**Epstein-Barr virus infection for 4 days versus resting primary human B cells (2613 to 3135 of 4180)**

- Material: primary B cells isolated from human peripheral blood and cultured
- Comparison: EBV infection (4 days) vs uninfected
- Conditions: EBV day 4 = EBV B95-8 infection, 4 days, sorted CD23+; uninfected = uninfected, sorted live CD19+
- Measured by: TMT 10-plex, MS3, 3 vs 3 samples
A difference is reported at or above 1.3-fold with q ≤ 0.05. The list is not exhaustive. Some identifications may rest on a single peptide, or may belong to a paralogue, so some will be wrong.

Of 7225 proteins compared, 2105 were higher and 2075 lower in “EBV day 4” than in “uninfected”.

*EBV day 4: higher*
- NOTCH1 [1.7-fold, 3/3 agree]
- SHMT2 [1.7-fold, 3/3 agree]
- ATF6 [1.7-fold, 3/3 agree]
- METTL1 [1.7-fold, 3/3 agree]
- PLD1 [1.7-fold, 3/3 agree]
- UTP3 [1.7-fold, 3/3 agree]
- ASCC1 [1.7-fold, 3/3 agree]
- TEC [1.7-fold, 3/3 agree]
- ERN1 [1.7-fold, 3/3 agree]
- RRP1 [1.7-fold, 3/3 agree]
- GNE [1.7-fold, 3/3 agree]
- MRPL35 [1.7-fold, 3/3 agree]
- PKLR [1.7-fold, 3/3 agree]
- BTAF1 [1.7-fold, 3/3 agree]
- URGCP [1.7-fold, 3/3 agree]
- BOP1 [1.7-fold, 3/3 agree]
- KDM4C [1.7-fold, 3/3 agree]
- ZBTB43 [1.7-fold, 3/3 agree]
- URB2 [1.7-fold, 3/3 agree]
- NOL6 [1.7-fold, 3/3 agree]
- SYNCRIP [1.7-fold, 3/3 agree]
- MRPS12 [1.7-fold, 3/3 agree]
- HELZ2 [1.7-fold, 3/3 agree]
- HNRNPAB [1.7-fold, 3/3 agree]
- BZW1 [1.7-fold, 3/3 agree]
- TBL2 [1.7-fold, 3/3 agree]
- AGTPBP1 [1.7-fold, 3/3 agree]
- RBBP8 [1.7-fold, 3/3 agree]
- USP42 [1.7-fold, 2/2 agree]
- PUM3 [1.7-fold, 3/3 agree]
- PAIP2B [1.7-fold, 3/3 agree]
- RPUSD4 [1.7-fold, 3/3 agree]
- CACNA1A [1.7-fold, 2/2 agree]
- TENT4B [1.7-fold, 3/3 agree]
- CCDC51 [1.7-fold, 3/3 agree]
- METTL15 [1.7-fold, 3/3 agree]
- PSME4 [1.7-fold, 3/3 agree]
- SRP19 [1.7-fold, 3/3 agree]
- ANAPC7 [1.7-fold, 3/3 agree]
- ZNF217 [1.7-fold, 3/3 agree]
- KTI12 [1.7-fold, 3/3 agree]
- FDX1 [1.7-fold, 3/3 agree]
- RNF149 [1.7-fold, 3/3 agree]
- TCAF1 [1.7-fold, 3/3 agree]
- PTRH1 [1.7-fold, 3/3 agree]
- MAK16 [1.7-fold, 3/3 agree]
- MAN2B1 [1.7-fold, 3/3 agree]
- MTR [1.7-fold, 3/3 agree]
- HSPA13 [1.7-fold, 3/3 agree]
- QTRT2 [1.7-fold, 3/3 agree]
- PELO [1.7-fold, 3/3 agree]
- RPL36A [1.7-fold, 3/3 agree]
- KIAA0319L [1.7-fold, 3/3 agree]
- MIB1 [1.7-fold, 3/3 agree]
- TYMP [1.7-fold, 3/3 agree]
- GBP3 [1.7-fold, 3/3 agree]
- CMSS1 [1.7-fold, 3/3 agree]
- JMJD6 [1.7-fold, 2/2 agree]
- RPS18 [1.7-fold, 3/3 agree]
- RNF114 [1.7-fold, 3/3 agree]
- DTX3L [1.7-fold, 3/3 agree]
- PDCD5 [1.7-fold, 3/3 agree]
- RPL10A [1.7-fold, 3/3 agree]
- CHML [1.7-fold, 3/3 agree]
- ATG7 [1.7-fold, 3/3 agree]
- NF1 [1.7-fold, 3/3 agree]
- NAB2 [1.7-fold, 3/3 agree]
- BCCIP [1.7-fold, 3/3 agree]
- C1GALT1 [1.7-fold, 3/3 agree]
- EIF5A [1.7-fold, 3/3 agree]
- CD27 [1.7-fold, 3/3 agree]
- DNAJB12 [1.7-fold, 3/3 agree]
- ARSB [1.7-fold, 3/3 agree]
- DCTD [1.7-fold, 3/3 agree]
- DHX34 [1.7-fold, 3/3 agree]
- MRPS2 [1.7-fold, 3/3 agree]
- BTF3 [1.7-fold, 3/3 agree]
- MGME1 [1.7-fold, 3/3 agree]
- EAF1 [1.7-fold, 3/3 agree]
- TRIM11 [1.7-fold, 2/2 agree]
- PSME3IP1 [1.7-fold, 3/3 agree]
- CLK3 [1.7-fold, 3/3 agree]
- CLIC6 [1.7-fold, 3/3 agree]
- USP13 [1.7-fold, 3/3 agree]
- PRIMPOL [1.7-fold, 2/2 agree]
- RPL12 [1.7-fold, 3/3 agree]
- MAP7D1 [1.7-fold, 3/3 agree]
- MLLT3 [1.7-fold, 3/3 agree]
- LAMC1 [1.7-fold, 3/3 agree]
- NT5C3B [1.7-fold, 3/3 agree]
- NUDCD3 [1.7-fold, 3/3 agree]
- HERC2 [1.7-fold, 3/3 agree]
- FDXR [1.7-fold, 3/3 agree]
- POLR1F [1.7-fold, 3/3 agree]
- CDK7 [1.7-fold, 3/3 agree]
- MSRB2 [1.7-fold, 3/3 agree]
- GBP2 [1.7-fold, 3/3 agree]
- USP33 [1.7-fold, 3/3 agree]
- RPL13 [1.7-fold, 3/3 agree]
- TPP2 [1.7-fold, 3/3 agree]
- PRR3 [1.7-fold, 3/3 agree]
- RAB5A [1.7-fold, 3/3 agree]
- RHPN2 [1.7-fold, 3/3 agree]
- CHD7 [1.7-fold, 3/3 agree]
- RPL18A [1.7-fold, 3/3 agree]
- SYNJ2BP [1.7-fold, 3/3 agree]
- NAT10 [1.7-fold, 3/3 agree]
- SDHAF4 [1.7-fold, 2/2 agree]
- ALKBH3 [1.7-fold, 3/3 agree]
- POLR1C [1.7-fold, 3/3 agree]
- CAMSAP1 [1.7-fold, 3/3 agree]
- ERLIN1 [1.7-fold, 3/3 agree]
- HAUS4 [1.7-fold, 3/3 agree]
- MRPL53 [1.7-fold, 3/3 agree]
- ALDOA [1.7-fold, 3/3 agree]
- ZCCHC2 [1.7-fold, 3/3 agree]
- TBL3 [1.7-fold, 3/3 agree]
- MRPS26 [1.7-fold, 3/3 agree]
- CD38 [1.6-fold, 3/3 agree]
- SEC63 [1.6-fold, 3/3 agree]
- TOMM40 [1.6-fold, 3/3 agree]
- PDCL3 [1.6-fold, 3/3 agree]
- DDX50 [1.6-fold, 3/3 agree]
- NPC2 [1.6-fold, 3/3 agree]
- SHPRH [1.6-fold, 3/3 agree]
- RPL7A [1.6-fold, 3/3 agree]
- KATNB1 [1.6-fold, 3/3 agree]
- MRPS25 [1.6-fold, 3/3 agree]
- DNMT3A [1.6-fold, 3/3 agree]
- NOL11 [1.6-fold, 3/3 agree]
- RPS27L [1.6-fold, 3/3 agree]
- KDM5B [1.6-fold, 3/3 agree]
- ABITRAM [1.6-fold, 3/3 agree]
- GFM1 [1.6-fold, 3/3 agree]
- PTCD3 [1.6-fold, 3/3 agree]
- DCTPP1 [1.6-fold, 3/3 agree]
- THUMPD2 [1.6-fold, 3/3 agree]
- NDUFAF7 [1.6-fold, 3/3 agree]
- KDM3A [1.6-fold, 3/3 agree]
- DIS3L2 [1.6-fold, 3/3 agree]
- F11R [1.6-fold, 3/3 agree]
- OAS3 [1.6-fold, 3/3 agree]
- IRGQ [1.6-fold, 3/3 agree]
- ZNF275 [1.6-fold, 3/3 agree]
- COG6 [1.6-fold, 3/3 agree]
- OCIAD2 [1.6-fold, 3/3 agree]
- GALE [1.6-fold, 3/3 agree]
- UBR7 [1.6-fold, 3/3 agree]
- MRPS31 [1.6-fold, 3/3 agree]
- RPL11 [1.6-fold, 3/3 agree]
- GSE1 [1.6-fold, 3/3 agree]
- PFDN5 [1.6-fold, 3/3 agree]
- MRPL10 [1.6-fold, 3/3 agree]
- RPS17 [1.6-fold, 3/3 agree]
- JADE3 [1.6-fold, 3/3 agree]
- LACTB2 [1.6-fold, 3/3 agree]
- EIF2B2 [1.6-fold, 3/3 agree]
- NAA25 [1.6-fold, 3/3 agree]
- SLC30A1 [1.6-fold, 3/3 agree]
- CLCC1 [1.6-fold, 3/3 agree]
- SNUPN [1.6-fold, 3/3 agree]
- E2F4 [1.6-fold, 3/3 agree]
- TARS1 [1.6-fold, 3/3 agree]
- RPS19 [1.6-fold, 3/3 agree]
- CLEC16A [1.6-fold, 3/3 agree]
- DHX58 [1.6-fold, 3/3 agree]
- RPS5 [1.6-fold, 3/3 agree]
- NPM1 [1.6-fold, 3/3 agree]
- AMBRA1 [1.6-fold, 3/3 agree]
- RPL9 [1.6-fold, 3/3 agree]
- HAUS7 [1.6-fold, 3/3 agree]
- NAP1L1 [1.6-fold, 3/3 agree]
- DGCR8 [1.6-fold, 3/3 agree]
- RPL32 [1.6-fold, 3/3 agree]
- HYPK [1.6-fold, 3/3 agree]
- NDC1 [1.6-fold, 3/3 agree]
- RPL17 [1.6-fold, 3/3 agree]
- EIF2B1 [1.6-fold, 3/3 agree]
- CELF1 [1.6-fold, 3/3 agree]
- MRPL1 [1.6-fold, 3/3 agree]
- RPLP2 [1.6-fold, 3/3 agree]
- TRIP10 [1.6-fold, 3/3 agree]
- STOML2 [1.6-fold, 3/3 agree]
- ABHD6 [1.6-fold, 3/3 agree]
- TRIM25 [1.6-fold, 3/3 agree]
- KLHL7 [1.6-fold, 2/2 agree]
- PCGF6 [1.6-fold, 3/3 agree]
- WDR12 [1.6-fold, 3/3 agree]
- CTSC [1.6-fold, 2/2 agree]
- COIL [1.6-fold, 3/3 agree]
- UBR5 [1.6-fold, 3/3 agree]
- SRP54 [1.6-fold, 3/3 agree]
- RPLP0 [1.6-fold, 3/3 agree]
- PNPLA4 [1.6-fold, 3/3 agree]
- SAR1B [1.6-fold, 3/3 agree]
- RPL18 [1.6-fold, 3/3 agree]
- EDEM3 [1.6-fold, 3/3 agree]
- NEPRO [1.6-fold, 3/3 agree]
- RPS4X [1.6-fold, 3/3 agree]
- ASCC2 [1.6-fold, 3/3 agree]
- ASCC3 [1.6-fold, 3/3 agree]
- SLC30A7 [1.6-fold, 3/3 agree]
- RPL26L1 [1.6-fold, 3/3 agree]
- SLC27A4 [1.6-fold, 3/3 agree]
- CALCOCO2 [1.6-fold, 3/3 agree]
- AARSD1 [1.6-fold, 3/3 agree]
- GEMIN8 [1.6-fold, 3/3 agree]
- C6orf47 [1.6-fold, 3/3 agree]
- DDX5 [1.6-fold, 3/3 agree]
- PATL1 [1.6-fold, 3/3 agree]
- SAP30 [1.6-fold, 3/3 agree]
- TMEM259 [1.6-fold, 3/3 agree]
- MRPL34 [1.6-fold, 3/3 agree]
- UGDH [1.6-fold, 3/3 agree]
- DUS3L [1.6-fold, 3/3 agree]
- HAUS2 [1.6-fold, 2/2 agree]
- CIAPIN1 [1.6-fold, 3/3 agree]
- CDK9 [1.6-fold, 3/3 agree]
- STX11 [1.6-fold, 3/3 agree]
- CARM1 [1.6-fold, 3/3 agree]
- HUWE1 [1.6-fold, 3/3 agree]
- USP32 [1.6-fold, 3/3 agree]
- PUS10 [1.6-fold, 3/3 agree]
- RPS11 [1.6-fold, 3/3 agree]
- GOSR2 [1.6-fold, 3/3 agree]
- YARS1 [1.6-fold, 3/3 agree]
- IP6K1 [1.6-fold, 3/3 agree]
- HAUS6 [1.6-fold, 3/3 agree]
- ELOC [1.6-fold, 3/3 agree]
- PGRMC1 [1.6-fold, 3/3 agree]
- RPS3 [1.6-fold, 3/3 agree]
- MRPL44 [1.6-fold, 3/3 agree]
- USP15 [1.6-fold, 3/3 agree]
- TUBG1 [1.6-fold, 3/3 agree]
- RPL7L1 [1.6-fold, 3/3 agree]
- DUSP23 [1.6-fold, 3/3 agree]
- TUT1 [1.6-fold, 3/3 agree]
- MED15 [1.6-fold, 3/3 agree]
- RPS23 [1.6-fold, 3/3 agree]
- KPNA6 [1.6-fold, 3/3 agree]
- DDX54 [1.6-fold, 3/3 agree]
- TRMU [1.6-fold, 3/3 agree]
- USP22 [1.6-fold, 3/3 agree]
- RPL6 [1.6-fold, 3/3 agree]
- NAGA [1.6-fold, 3/3 agree]
- GATAD2A [1.6-fold, 3/3 agree]
- LIMK2 [1.6-fold, 3/3 agree]
- PRKCI [1.6-fold, 2/2 agree]
- RAB31 [1.6-fold, 3/3 agree]
- TRAF3 [1.6-fold, 3/3 agree]
- CDK5RAP2 [1.6-fold, 3/3 agree]
- WDR46 [1.6-fold, 3/3 agree]
- MAP7D3 [1.6-fold, 3/3 agree]
- DDX47 [1.6-fold, 3/3 agree]
- CCT7 [1.6-fold, 3/3 agree]
- GTF3C5 [1.6-fold, 3/3 agree]
- EZH1 [1.6-fold, 3/3 agree]
- RPL23 [1.6-fold, 3/3 agree]
- NOM1 [1.6-fold, 3/3 agree]
- RPL26 [1.6-fold, 3/3 agree]
- DHODH [1.6-fold, 2/2 agree]
- RPS27 [1.6-fold, 3/3 agree]

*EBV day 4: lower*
- NDUFA7 [1.6-fold, 3/3 agree]
- DBT [1.6-fold, 3/3 agree]
- RAB43 [1.6-fold, 3/3 agree]
- VPS35L [1.6-fold, 3/3 agree]
- STXBP5 [1.6-fold, 3/3 agree]
- PYGL [1.6-fold, 3/3 agree]
- TAF13 [1.6-fold, 2/2 agree]
- RSBN1 [1.6-fold, 3/3 agree]
- PRKX [1.6-fold, 3/3 agree]
- LPIN1 [1.6-fold, 3/3 agree]
- IDH1 [1.6-fold, 3/3 agree]
- SIRT7 [1.6-fold, 3/3 agree]
- SVBP [1.6-fold, 2/2 agree]
- CTBP2 [1.6-fold, 3/3 agree]
- CROCC [1.6-fold, 3/3 agree]
- LPGAT1 [1.6-fold, 3/3 agree]
- SSH1 [1.6-fold, 3/3 agree]
- TOR1A [1.6-fold, 2/2 agree]
- DENND1C [1.6-fold, 3/3 agree]
- MAP3K5 [1.6-fold, 3/3 agree]
- SPIN1 [1.6-fold, 3/3 agree]
- STXBP3 [1.6-fold, 3/3 agree]
- PHF20L1 [1.6-fold, 3/3 agree]
- SRGAP2 [1.6-fold, 3/3 agree]
- VPS39 [1.6-fold, 3/3 agree]
- BCKDHA [1.6-fold, 3/3 agree]
- POLR2M [1.6-fold, 3/3 agree]
- DR1 [1.6-fold, 3/3 agree]
- CR1 [1.6-fold, 3/3 agree]
- UBASH3B [1.6-fold, 3/3 agree]
- HCFC1 [1.6-fold, 3/3 agree]
- ZFYVE26 [1.6-fold, 3/3 agree]
- SETD1A [1.6-fold, 3/3 agree]
- ARL8B [1.6-fold, 3/3 agree]
- PTPN23 [1.6-fold, 3/3 agree]
- LRCH1 [1.6-fold, 3/3 agree]
- AFTPH [1.6-fold, 3/3 agree]
- RAB12 [1.6-fold, 3/3 agree]
- EEFSEC [1.6-fold, 3/3 agree]
- RBM38 [1.6-fold, 3/3 agree]
- DENND2D [1.6-fold, 3/3 agree]
- CMC4 [1.6-fold, 3/3 agree]
- PIK3C3 [1.6-fold, 3/3 agree]
- ISOC1 [1.6-fold, 3/3 agree]
- HYCC1 [1.6-fold, 2/2 agree]
- WASHC5 [1.6-fold, 3/3 agree]
- HPS4 [1.6-fold, 3/3 agree]
- CHD2 [1.6-fold, 3/3 agree]
- ZNF131 [1.6-fold, 3/3 agree]
- KDM1B [1.6-fold, 3/3 agree]
- NCK2 [1.6-fold, 3/3 agree]
- ABHD16A [1.6-fold, 3/3 agree]
- PREX1 [1.6-fold, 3/3 agree]
- SERPINB9 [1.6-fold, 3/3 agree]
- HTATSF1 [1.6-fold, 3/3 agree]
- FYTTD1 [1.6-fold, 3/3 agree]
- MSL2 [1.6-fold, 3/3 agree]
- FUNDC2 [1.6-fold, 3/3 agree]
- HEATR5B [1.6-fold, 3/3 agree]
- PBX3 [1.6-fold, 3/3 agree]
- CETN2 [1.6-fold, 3/3 agree]
- MAP3K1 [1.6-fold, 3/3 agree]
- TMEM192 [1.6-fold, 3/3 agree]
- MTHFSD [1.6-fold, 3/3 agree]
- WASHC2A [1.6-fold, 3/3 agree]
- KANSL1 [1.6-fold, 3/3 agree]
- USE1 [1.6-fold, 3/3 agree]
- NADK2 [1.6-fold, 3/3 agree]
- ADO [1.6-fold, 3/3 agree]
- SHARPIN [1.6-fold, 3/3 agree]
- PRKCZ [1.6-fold, 3/3 agree]
- CCNT2 [1.6-fold, 2/2 agree]
- ARAP1 [1.6-fold, 3/3 agree]
- INPP1 [1.6-fold, 3/3 agree]
- SMCHD1 [1.6-fold, 3/3 agree]
- WDR13 [1.6-fold, 3/3 agree]
- MYH14 [1.6-fold, 3/3 agree]
- RAB6A [1.6-fold, 3/3 agree]
- STX4 [1.6-fold, 3/3 agree]
- UNK [1.6-fold, 3/3 agree]
- TRRAP [1.6-fold, 3/3 agree]
- BRPF1 [1.6-fold, 3/3 agree]
- BLNK [1.6-fold, 3/3 agree]
- TAGLN2 [1.6-fold, 3/3 agree]
- TGM2 [1.6-fold, 3/3 agree]
- RNF166 [1.6-fold, 3/3 agree]
- DRAP1 [1.6-fold, 3/3 agree]
- VPS72 [1.6-fold, 3/3 agree]
- HADHA [1.6-fold, 3/3 agree]
- NMT2 [1.6-fold, 3/3 agree]
- BORCS8 [1.6-fold, 3/3 agree]
- TAPBPL [1.6-fold, 3/3 agree]
- SLAMF6 [1.6-fold, 3/3 agree]
- AGMAT [1.6-fold, 3/3 agree]
- PTK2 [1.6-fold, 3/3 agree]
- RAB24 [1.6-fold, 3/3 agree]
- RAPGEF1 [1.6-fold, 3/3 agree]
- COX6B1 [1.6-fold, 3/3 agree]
- PANK4 [1.6-fold, 3/3 agree]
- ACD [1.6-fold, 3/3 agree]
- IDNK [1.6-fold, 3/3 agree]
- VPS52 [1.6-fold, 3/3 agree]
- ATG14 [1.6-fold, 3/3 agree]
- CDK17 [1.6-fold, 3/3 agree]
- TCIRG1 [1.6-fold, 3/3 agree]
- ERCC8 [1.6-fold, 3/3 agree]
- WDR81 [1.6-fold, 3/3 agree]
- LMO7 [1.6-fold, 3/3 agree]
- PPIG [1.6-fold, 3/3 agree]
- LRRK2 [1.6-fold, 3/3 agree]
- HNRNPLL [1.6-fold, 3/3 agree]
- NEDD9 [1.6-fold, 3/3 agree]
- MAP3K2 [1.6-fold, 3/3 agree]
- CLTB [1.6-fold, 3/3 agree]
- DEF6 [1.6-fold, 3/3 agree]
- RBBP5 [1.6-fold, 3/3 agree]
- RGS14 [1.6-fold, 3/3 agree]
- HNRNPU [1.6-fold, 3/3 agree]
- EWSR1 [1.6-fold, 3/3 agree]
- MRGBP [1.6-fold, 3/3 agree]
- EP300 [1.6-fold, 3/3 agree]
- ARPC5L [1.6-fold, 3/3 agree]
- MTMR6 [1.6-fold, 3/3 agree]
- PHF23 [1.6-fold, 3/3 agree]
- ZNF592 [1.6-fold, 3/3 agree]
- SNX15 [1.6-fold, 2/2 agree]
- LRIF1 [1.6-fold, 3/3 agree]
- NBEA [1.6-fold, 3/3 agree]
- CEP350 [1.6-fold, 3/3 agree]
- PDK3 [1.6-fold, 3/3 agree]
- POLG2 [1.6-fold, 3/3 agree]
- PHF11 [1.6-fold, 3/3 agree]
- IQGAP1 [1.6-fold, 3/3 agree]
- WASHC4 [1.6-fold, 3/3 agree]
- ZNF280D [1.6-fold, 3/3 agree]
- UMAD1 [1.6-fold, 3/3 agree]
- PDCD6IP [1.6-fold, 3/3 agree]
- POLM [1.6-fold, 3/3 agree]
- CRYZL1 [1.6-fold, 3/3 agree]
- EPC2 [1.6-fold, 3/3 agree]
- STAG2 [1.6-fold, 3/3 agree]
- TMEM11 [1.6-fold, 3/3 agree]
- ATG4C [1.6-fold, 3/3 agree]
- DTX2 [1.6-fold, 3/3 agree]
- ZNF33A [1.6-fold, 3/3 agree]
- FIS1 [1.6-fold, 3/3 agree]
- CNN2 [1.6-fold, 3/3 agree]
- TRAPPC6B [1.6-fold, 3/3 agree]
- SAV1 [1.6-fold, 3/3 agree]
- ARMC1 [1.6-fold, 3/3 agree]
- PPP1R12C [1.6-fold, 3/3 agree]
- LAT2 [1.6-fold, 3/3 agree]
- PSMD10 [1.6-fold, 3/3 agree]
- DNM2 [1.6-fold, 3/3 agree]
- MTHFR [1.6-fold, 3/3 agree]
- LYPLA1 [1.6-fold, 3/3 agree]
- CASP10 [1.5-fold, 3/3 agree]
- CHMP1A [1.5-fold, 3/3 agree]
- ETFA [1.5-fold, 3/3 agree]
- BRD4 [1.5-fold, 3/3 agree]
- PRKD2 [1.5-fold, 3/3 agree]
- NDUFS4 [1.5-fold, 3/3 agree]
- ADPRS [1.5-fold, 3/3 agree]
- SCFD2 [1.5-fold, 2/2 agree]
- SUCLA2 [1.5-fold, 3/3 agree]
- MSI2 [1.5-fold, 3/3 agree]
- XPA [1.5-fold, 2/2 agree]
- OGDH [1.5-fold, 3/3 agree]
- LNPEP [1.5-fold, 3/3 agree]
- XRCC5 [1.5-fold, 3/3 agree]
- SELENOO [1.5-fold, 3/3 agree]
- IKZF3 [1.5-fold, 3/3 agree]
- MAP2K4 [1.5-fold, 3/3 agree]
- MEAF6 [1.5-fold, 3/3 agree]
- KAT2B [1.5-fold, 3/3 agree]
- PNKP [1.5-fold, 3/3 agree]
- MARK2 [1.5-fold, 3/3 agree]
- PWWP2B [1.5-fold, 3/3 agree]
- HDAC7 [1.5-fold, 3/3 agree]
- RAB2B [1.5-fold, 3/3 agree]
- DOCK10 [1.5-fold, 3/3 agree]
- AGPAT1 [1.5-fold, 3/3 agree]
- FLNA [1.5-fold, 3/3 agree]
- ERMP1 [1.5-fold, 3/3 agree]
- AP4S1 [1.5-fold, 3/3 agree]
- FAM76B [1.5-fold, 3/3 agree]
- PHACTR4 [1.5-fold, 3/3 agree]
- DAPP1 [1.5-fold, 3/3 agree]
- COX5B [1.5-fold, 3/3 agree]
- CHEK2 [1.5-fold, 3/3 agree]
- TBC1D24 [1.5-fold, 3/3 agree]
- PRKACA [1.5-fold, 3/3 agree]
- RABGEF1 [1.5-fold, 3/3 agree]
- ITPR3 [1.5-fold, 3/3 agree]
- TCF12 [1.5-fold, 3/3 agree]
- HDGFL2 [1.5-fold, 3/3 agree]
- PI4KA [1.5-fold, 3/3 agree]
- VPS16 [1.5-fold, 3/3 agree]
- ANO6 [1.5-fold, 3/3 agree]
- CDK19 [1.5-fold, 3/3 agree]
- ARHGEF6 [1.5-fold, 3/3 agree]
- PHC1 [1.5-fold, 3/3 agree]
- TFG [1.5-fold, 3/3 agree]
- NTAN1 [1.5-fold, 3/3 agree]
- NDUFAF6 [1.5-fold, 3/3 agree]
- PPP1R11 [1.5-fold, 3/3 agree]
- ZNF148 [1.5-fold, 3/3 agree]
- ZNF845 [1.5-fold, 3/3 agree]
- DOCK9 [1.5-fold, 3/3 agree]
- ARL6IP4 [1.5-fold, 3/3 agree]
- GCLC [1.5-fold, 3/3 agree]
- BRD1 [1.5-fold, 3/3 agree]
- BPNT1 [1.5-fold, 3/3 agree]
- HSPA6 [1.5-fold, 3/3 agree]
- CCAR1 [1.5-fold, 3/3 agree]
- ZNF346 [1.5-fold, 2/2 agree]
- BCS1L [1.5-fold, 3/3 agree]
- UBE2F [1.5-fold, 3/3 agree]
- CASP9 [1.5-fold, 3/3 agree]
- EPN2 [1.5-fold, 3/3 agree]
- SLC30A9 [1.5-fold, 3/3 agree]
- CNOT6L [1.5-fold, 2/2 agree]
- NDUFA8 [1.5-fold, 3/3 agree]
- SS18 [1.5-fold, 3/3 agree]
- TRAPPC8 [1.5-fold, 3/3 agree]
- ARID1B [1.5-fold, 3/3 agree]
- BABAM1 [1.5-fold, 3/3 agree]
- TRIM13 [1.5-fold, 2/2 agree]
- PTK2B [1.5-fold, 3/3 agree]
- ZNF606 [1.5-fold, 2/2 agree]
- RELA [1.5-fold, 3/3 agree]
- OXR1 [1.5-fold, 3/3 agree]
- TDRKH [1.5-fold, 3/3 agree]
- CBX8 [1.5-fold, 2/2 agree]
- NDUFB6 [1.5-fold, 3/3 agree]
- CHMP2B [1.5-fold, 3/3 agree]
- HSDL2 [1.5-fold, 3/3 agree]
- UBA2 [1.5-fold, 3/3 agree]
- IDH3A [1.5-fold, 3/3 agree]
- ROCK1 [1.5-fold, 3/3 agree]
- NDUFA10 [1.5-fold, 3/3 agree]
- GMPR2 [1.5-fold, 3/3 agree]
- S100A6 [1.5-fold, 3/3 agree]
- ACOT13 [1.5-fold, 2/2 agree]
- ACTR1A [1.5-fold, 3/3 agree]
- PNP [1.5-fold, 3/3 agree]
- STK24 [1.5-fold, 3/3 agree]
- KDM5A [1.5-fold, 3/3 agree]
- TAF7 [1.5-fold, 3/3 agree]
- VTI1B [1.5-fold, 3/3 agree]
- STRN4 [1.5-fold, 3/3 agree]
- VAMP7 [1.5-fold, 3/3 agree]
- ARIH1 [1.5-fold, 3/3 agree]
- PPWD1 [1.5-fold, 3/3 agree]
- NDUFB8 [1.5-fold, 3/3 agree]
- HIVEP1 [1.5-fold, 3/3 agree]
- TBC1D22A [1.5-fold, 3/3 agree]
- ARHGAP30 [1.5-fold, 3/3 agree]
- SGPL1 [1.5-fold, 3/3 agree]
- USP47 [1.5-fold, 3/3 agree]
- VPS26C [1.5-fold, 3/3 agree]